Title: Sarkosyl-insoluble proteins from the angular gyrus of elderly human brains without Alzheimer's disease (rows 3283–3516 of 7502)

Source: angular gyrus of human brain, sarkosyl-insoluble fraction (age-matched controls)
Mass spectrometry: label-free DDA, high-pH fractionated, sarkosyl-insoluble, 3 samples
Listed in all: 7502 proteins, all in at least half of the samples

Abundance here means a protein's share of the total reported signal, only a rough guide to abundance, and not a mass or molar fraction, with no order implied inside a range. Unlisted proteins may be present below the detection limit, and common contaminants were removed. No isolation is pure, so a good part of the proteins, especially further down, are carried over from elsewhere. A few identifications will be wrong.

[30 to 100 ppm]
symbol	description	usual location
ABCB8	Mitochondrial potassium channel ATP-binding subunit	mitochondrion
ABHD14B	Putative protein-lysine deacylase ABHD14B	cytoplasm and nucleus
ACBD5	Acyl-CoA-binding domain-containing protein 5	peroxisome
ADCY8	Adenylate cyclase type 8	cell membrane and basolateral cell membrane
ADGRL2	Adhesion G protein-coupled receptor L2	postsynaptic cell membrane
AGFG2	Arf-GAP domain and FG repeat-containing protein 2	
AGPAT5	1-acyl-sn-glycerol-3-phosphate acyltransferase epsilon	endoplasmic reticulum and nucleus
AKR1C2	Aldo-keto reductase family 1 member C2	cytoplasm and cytosol
AKT1	RAC-alpha serine/threonine-protein kinase	cytoplasm and nucleus
ALPK3	Alpha-protein kinase 3	nucleus
ANO6	Anoctamin-6	cell membrane
ARHGEF28	Rho guanine nucleotide exchange factor 28	cytoplasm and cell membrane
ARL15	ADP-ribosylation factor-like protein 15	
ARL3	ADP-ribosylation factor-like protein 3	Golgi and cytoplasm
ARL6	ADP-ribosylation factor-like protein 6	cell projection and cilium membrane
ARPC1B	Actin-related protein 2/3 complex subunit 1B	cytoplasm and cytoskeleton
ARRB2	Beta-arrestin-2	cytoplasm and nucleus
ART3	Ecto-ADP-ribosyltransferase 3	cell membrane
ASMTL	Probable bifunctional dTTP/UTP pyrophosphatase/methyltransferase protein	
ATL2	Atlastin-2	endoplasmic reticulum
ATN1	Atrophin-1	nucleus and cytoplasm
ATP6V1G1	V-type proton ATPase subunit G 1	apical cell membrane
ATR	Serine/threonine-protein kinase ATR	nucleus and chromosome
B4GALT2	Beta-1,4-galactosyltransferase 2	Golgi
BAIAP3	BAI1-associated protein 3	cytoplasm and cytosol
BCAP31	B-cell receptor-associated protein 31	endoplasmic reticulum
BLTP3A	Bridge-like lipid transfer protein family member 3A	late endosome
C11orf54	Ester hydrolase C11orf54	nucleus and cytoplasm
CBR3	Carbonyl reductase [NADPH] 3	cytoplasm
CCDC92B	Coiled-coil domain-containing 92B	
CCDC93	Coiled-coil domain-containing protein 93	early endosome
CDC37	Hsp90 co-chaperone Cdc37	cytoplasm
CDH10	Cadherin-10	cell membrane
CDK11B	Cyclin-dependent kinase 11B	cytoplasm and nucleus
CDK16	Cyclin-dependent kinase 16	cytoplasm and cytoplasmic vesicle
CEP97	Centrosomal protein of 97 kDa	cytoplasm and cytoskeleton
CHD3	Chromodomain-helicase-DNA-binding protein 3	nucleus and pml body
CHI3L1	Chitinase-3-like protein 1	secreted and extracellular space
CHMP5	Charged multivesicular body protein 5	cytoplasm and cytosol
CMBL	Carboxymethylenebutenolidase homolog	cytoplasm and cytosol
COPE	Coatomer subunit epsilon	cytoplasm and Golgi
COPS6	COP9 signalosome complex subunit 6	nucleus and cytoplasm
CORO2A	Coronin-2A	
CPD	Carboxypeptidase D	cell membrane
CPEB2	Cytoplasmic polyadenylation element-binding protein 2	cytoplasm
CPZ	Carboxypeptidase Z	secreted and extracellular space
CUL2	Cullin-2	nucleus
CUL4A	Cullin-4A	
CUL9	Cullin-9	cytoplasm
CYP27A1	Sterol 26-hydroxylase, mitochondrial	mitochondrion
DCHS1	Protocadherin-16	cell membrane
DDB2	DNA damage-binding protein 2	nucleus and chromosome
DDI2	Protein DDI1 homolog 2	cytoplasm and cytosol
DDR1	Epithelial discoidin domain-containing receptor 1	cell membrane and secreted
DENND11	DENN domain-containing protein 11	
DGUOK	Deoxyguanosine kinase, mitochondrial	mitochondrion
DHCR7	7-dehydrocholesterol reductase	endoplasmic reticulum
DHRS7B	Dehydrogenase/reductase SDR family member 7B	endoplasmic reticulum
DHX29	ATP-dependent RNA helicase DHX29	cytoplasm
DNAJB6	DnaJ homolog subfamily B member 6	cytoplasm and perinuclear region
DRG1	Developmentally-regulated GTP-binding protein 1	nucleus and cytoplasm
DSG2	Desmoglein-2	cell membrane and cell junction
DTYMK	Thymidylate kinase	
EBP	3-beta-hydroxysteroid-Delta(8),Delta(7)-isomerase	endoplasmic reticulum and nucleus
ECPAS	Proteasome adapter and scaffold protein ECM29	endoplasmic reticulum and endosome
EFEMP1	EGF-containing fibulin-like extracellular matrix protein 1	secreted and extracellular space
EIF4E	Eukaryotic translation initiation factor 4E	cytoplasm and p-body
ELOB	Elongin-B	nucleus
ERBIN	Erbin	cell junction and hemidesmosome
EXD2	Exonuclease 3'-5' domain-containing protein 2	mitochondrion and nucleus
EXTL2	Exostosin-like 2	endoplasmic reticulum and secreted
FAM151A	Protein FAM151A	membrane
FAM98B	Protein FAM98B	nucleus and cytoplasm
FERMT3	Fermitin family homolog 3	cell projection and podosome
FIP1L1	Pre-mRNA 3'-end-processing factor FIP1	nucleus
GAN	Gigaxonin	cytoplasm and cytoskeleton
GATAD2B	Transcriptional repressor p66-beta	nucleus and chromosome
GCC1	GRIP and coiled-coil domain-containing protein 1	cytoplasm and Golgi
GFPT1	Glutamine--fructose-6-phosphate aminotransferase [isomerizing] 1	
GLRX5	Glutaredoxin-related protein 5, mitochondrial	mitochondrion
GLYR1	Cytokine-like nuclear factor N-PAC	nucleus and chromosome
GNB4	Guanine nucleotide-binding protein subunit beta-4	
HDHD2	Haloacid dehalogenase-like hydrolase domain-containing protein 2	
HMGCL	Hydroxymethylglutaryl-CoA lyase, mitochondrial	mitochondrion and peroxisome
HSPB6	Heat shock protein beta-6	cytoplasm and nucleus
IDE	Insulin-degrading enzyme	cytoplasm and cytosol
IFT122	Intraflagellar transport protein 122 homolog	cell projection and cilium
IGSF11	Immunoglobulin superfamily member 11	cell membrane
ISCU	Iron-sulfur cluster assembly enzyme ISCU	mitochondrion and cytoplasm
IVNS1ABP	Influenza virus NS1A-binding protein	cytoplasm and cytoskeleton
JAM2	Junctional adhesion molecule B	cell membrane and cell junction
JPH4	Junctophilin-4	cell membrane and endoplasmic reticulum
KDM3B	Lysine-specific demethylase 3B	nucleus
KIAA0319L	Dyslexia-associated protein KIAA0319-like protein	cytoplasmic granule membrane and Golgi
KIAA1549	UPF0606 protein KIAA1549	membrane and cell projection
KLC4	Kinesin light chain 4	cytoplasm and cytoskeleton
KRAS	GTPase KRas	cell membrane and endomembrane system
LMNB1	Lamin-B1	nucleus
LRFN3	Leucine-rich repeat and fibronectin type-III domain-containing protein 3	cell membrane and cell projection
LRRC73	Leucine-rich repeat-containing protein 73	
LSM14B	Protein LSM14 homolog B	cytoplasm and cytoplasmic ribonucleoprotein granule
LYN	Tyrosine-protein kinase Lyn	cell membrane and nucleus
LZTR1	Leucine-zipper-like transcriptional regulator 1	endomembrane system and recycling endosome
MACROH2A2	Core histone macro-H2A.2	nucleus and chromosome
MAGED4	Melanoma-associated antigen D4	
MAPK8IP2	C-Jun-amino-terminal kinase-interacting protein 2	cytoplasm
MARCKS	Myristoylated alanine-rich C-kinase substrate	cell membrane and cytoplasm
MARCKSL1	MARCKS-related protein	cytoplasm and cytoskeleton
MCTP1	Multiple C2 and transmembrane domain-containing protein 1	cytoplasmic vesicle and secretory vesicle
MDN1	Midasin	nucleus and nucleolus
METAP1	Methionine aminopeptidase 1	cytoplasm
MRPL3	Large ribosomal subunit protein uL3m	mitochondrion
MRPL4	Large ribosomal subunit protein uL4m	mitochondrion
MRPL43	Large ribosomal subunit protein mL43	mitochondrion
MRPS16	Small ribosomal subunit protein bS16m	mitochondrion
MRPS25	Small ribosomal subunit protein mS25	mitochondrion
MRPS34	Small ribosomal subunit protein mS34	mitochondrion
MSI1	RNA-binding protein Musashi homolog 1	cytoplasm and nucleus
MSRA	Mitochondrial peptide methionine sulfoxide reductase	mitochondrion and cytoplasm
MYBBP1A	Myb-binding protein 1A	cytoplasm and nucleus
MYL6	Myosin light polypeptide 6	
NAPRT	Nicotinate phosphoribosyltransferase	cytoplasm and cytosol
NBR1	Next to BRCA1 gene 1 protein	cytoplasm and cytoplasmic vesicle
NCBP1	Nuclear cap-binding protein subunit 1	nucleus and cytoplasm
NCK1	SH2/SH3 adapter protein NCK1	cytoplasm and endoplasmic reticulum
NLRP5	NACHT, LRR and PYD domains-containing protein 5	cytoplasm and cytoplasmic vesicle
NMT2	Glycylpeptide N-tetradecanoyltransferase 2	cytoplasm and membrane
NSUN2	RNA cytosine C(5)-methyltransferase NSUN2	nucleus and nucleolus
NUDT2	Bis(5'-nucleosyl)-tetraphosphatase [asymmetrical]	
NUDT3	Diphosphoinositol polyphosphate phosphohydrolase 1	cytoplasm and nucleus
NUP205	Nuclear pore complex protein Nup205	nucleus and nuclear pore complex
OCIAD1	OCIA domain-containing protein 1	endosome
OPHN1	Oligophrenin-1	postsynapse and presynapse
OSBPL2	Oxysterol-binding protein-related protein 2	cytoplasm and cytosol
PCDHA5	Protocadherin alpha-5	cell membrane
PDF	Peptide deformylase, mitochondrial	mitochondrion
PEA15	Astrocytic phosphoprotein PEA-15	cytoplasm
PEX6	Peroxisomal ATPase PEX6	cytoplasm and cytosol
PIEZO1	Piezo-type mechanosensitive ion channel component 1	endoplasmic reticulum and cell membrane
PIP5K1A	Phosphatidylinositol 4-phosphate 5-kinase type-1 alpha	cell membrane and cytoplasm
PITPNB	Phosphatidylinositol transfer protein beta isoform	Golgi and endoplasmic reticulum
PJA2	E3 ubiquitin-protein ligase Praja-2	cytoplasm and cell membrane
PKN1	Serine/threonine-protein kinase N1	cytoplasm and nucleus
POLR1C	DNA-directed RNA polymerases I and III subunit RPAC1	nucleus and nucleolus
PPCS	Phosphopantothenate--cysteine ligase	
PPFIA1	Liprin-alpha-1	cytoplasm and cell cortex
PPP1R1B	Protein phosphatase 1 regulatory subunit 1B	cytoplasm
PRKAR1B	cAMP-dependent protein kinase type I-beta regulatory subunit	cell membrane
PRODH	Proline dehydrogenase 1, mitochondrial	mitochondrion
PRPS1	Ribose-phosphate pyrophosphokinase 1	
PRUNE2	Protein prune homolog 2	cytoplasm
PTGDS	Prostaglandin-H2 D-isomerase	rough endoplasmic reticulum and nucleus
PTRHD1	Putative peptidyl-tRNA hydrolase PTRHD1	
PURG	Purine-rich element-binding protein gamma	nucleus
QPRT	Nicotinate-nucleotide pyrophosphorylase [carboxylating]	
RALA	Ras-related protein Ral-A	cell membrane and cleavage furrow
RASGRP1	RAS guanyl-releasing protein 1	cytoplasm and cytosol
RBM26	RNA-binding protein 26	
RCC1	Regulator of chromosome condensation	nucleus and chromosome
RDH14	Retinol dehydrogenase 14	
RELA	Transcription factor p65	nucleus and cytoplasm
REPS1	RalBP1-associated Eps domain-containing protein 1	membrane and clathrin-coated pit
REV3L	DNA polymerase zeta catalytic subunit	nucleus
RFT1	Man(5)GlcNAc(2)-PP-dolichol translocation protein RFT1	endoplasmic reticulum
RMC1	Regulator of MON1-CCZ1 complex	lysosome and late endosome membrane
RNF34	E3 ubiquitin-protein ligase RNF34	cell membrane and endomembrane system
RPL12	Large ribosomal subunit protein uL11	cytoplasm
RPS10	Small ribosomal subunit protein eS10	cytoplasm and nucleus
RRP12	RRP12-like protein	nucleus and nucleolus
S100A9	Protein S100-A9	secreted and cytoplasm
SAR1A	Small COPII coat GTPase SAR1A	endoplasmic reticulum and Golgi
SCAMP3	Secretory carrier-associated membrane protein 3	membrane
SCLY	Selenocysteine lyase	cytoplasm and cytosol
SEC24A	Protein transport protein Sec24A	cytoplasmic vesicle and copii-coated vesicle membrane
SF1	Splicing factor 1	nucleus
SF3A1	Splicing factor 3A subunit 1	nucleus
SF3B2	Splicing factor 3B subunit 2	nucleus
SHISA4	Protein shisa-4	membrane
SHPK	Sedoheptulokinase	cytoplasm
SLC12A9	Solute carrier family 12 member 9	cell membrane and lysosome
SLC14A1	Urea transporter 1	cell membrane and basolateral cell membrane
SLC15A2	Solute carrier family 15 member 2	apical cell membrane and cytoplasmic vesicle
SLC1A4	Neutral amino acid transporter A	membrane and melanosome
SLC25A13	Electrogenic aspartate/glutamate antiporter SLC25A13, mitochondrial	mitochondrion
SLC25A19	Mitochondrial thiamine pyrophosphate carrier	mitochondrion
SLC4A8	Electroneutral sodium bicarbonate exchanger 1	apical cell membrane and basolateral cell membrane
SLTM	SAFB-like transcription modulator	nucleus
SMC3	Structural maintenance of chromosomes protein 3	nucleus and chromosome
SMG1	Serine/threonine-protein kinase SMG1	nucleus and cytoplasm
SOWAHB	Ankyrin repeat domain-containing protein SOWAHB	
SPATS2L	SPATS2-like protein	cytoplasm and nucleus
SPRED1	Sprouty-related, EVH1 domain-containing protein 1	cell membrane and membrane
SRSF1	Serine/arginine-rich splicing factor 1	cytoplasm and nucleus
STIM1	Stromal interaction molecule 1	cell membrane and endoplasmic reticulum
STX4	Syntaxin-4	cell membrane and cell projection
SYT15	Synaptotagmin-15	cell membrane
TAMM41	Phosphatidate cytidylyltransferase, mitochondrial	mitochondrion
TARS2	Threonine--tRNA ligase, mitochondrial	mitochondrion
TBRG4	FAST kinase domain-containing protein 4	mitochondrion
TCOF1	Treacle protein	nucleus and nucleolus
TFCP2	Alpha-globin transcription factor CP2	nucleus
THRA	Thyroid hormone receptor alpha	nucleus and cytoplasm
THSD7A	Thrombospondin type-1 domain-containing protein 7A	cell membrane and cell projection
THUMPD3	tRNA (guanine(6)-N(2))-methyltransferase THUMP3	cytoplasm
TIAM1	Rho guanine nucleotide exchange factor TIAM1	cell junction and cell membrane
TLE5	TLE family member 5	nucleus
TMEM205	Transmembrane protein 205	membrane
TNK2	Activated CDC42 kinase 1	cell membrane and nucleus
TOMM22	Mitochondrial import receptor subunit TOM22 homolog	mitochondrion
TRAF2	TNF receptor-associated factor 2	cytoplasm
TSC22D4	TSC22 domain family protein 4	nucleus and cytoplasm
TSNAX	Translin-associated protein X	cytoplasm and perinuclear region
TTC39C	Tetratricopeptide repeat protein 39C	
TUBG2	Tubulin gamma-2 chain	cytoplasm and cytoskeleton
TUBGCP3	Gamma-tubulin complex component 3	cytoplasm and cytoskeleton
TUBGCP6	Gamma-tubulin complex component 6	cytoplasm and cytoskeleton
UBXN1	UBX domain-containing protein 1	cytoplasm
UFSP2	Ufm1-specific protease 2	endoplasmic reticulum and cytoplasm
UNC5B	Netrin receptor UNC5B	cell membrane and membrane raft
UNC5C	Netrin receptor UNC5C	cell membrane and cell surface
UNC5D	Netrin receptor UNC5D	cell membrane
UQCR10	Cytochrome b-c1 complex subunit 9	mitochondrion
USP30	Ubiquitin carboxyl-terminal hydrolase 30	mitochondrion
USP43	Ubiquitin carboxyl-terminal hydrolase 43	
UTP14C	U3 small nucleolar RNA-associated protein 14 homolog C	nucleus and nucleolus
VPS36	Vacuolar protein-sorting-associated protein 36	cytoplasm and endosome
VWA5A	von Willebrand factor A domain-containing protein 5A	
WNT2B	Protein Wnt-2b	secreted and extracellular space
XPNPEP1	Xaa-Pro aminopeptidase 1	cytoplasm and cytosol
YPEL5	Protein yippee-like 5	nucleus and cytoplasm
ZBTB20	Zinc finger and BTB domain-containing protein 20	nucleus
ZCCHC17	Zinc finger CCHC domain-containing protein 17	nucleus and nucleolus
ZFYVE19	Abscission/NoCut checkpoint regulator	cytoplasm and cytoskeleton
ZMYM4	Zinc finger MYM-type protein 4	